Title: Pseudomonas aeruginosa PA14_36420 Histidine kinase

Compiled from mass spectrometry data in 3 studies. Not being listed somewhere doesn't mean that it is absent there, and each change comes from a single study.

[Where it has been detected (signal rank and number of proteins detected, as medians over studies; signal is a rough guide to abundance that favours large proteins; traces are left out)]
* cultured cells — rank 1600 of 3600 (2 studies, 1500 to 1600)

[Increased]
* 10 h vs 1 h of growth — Pseudomonas aeruginosa PA14 liquid cultures — 2.1-fold (n=4)

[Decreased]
* nutrient-replete growth vs 48 h nitrogen starvation — Pseudomonas aeruginosa UCBPP-PA14 cells in MOPS minimal medium — 6.2-fold (n=4)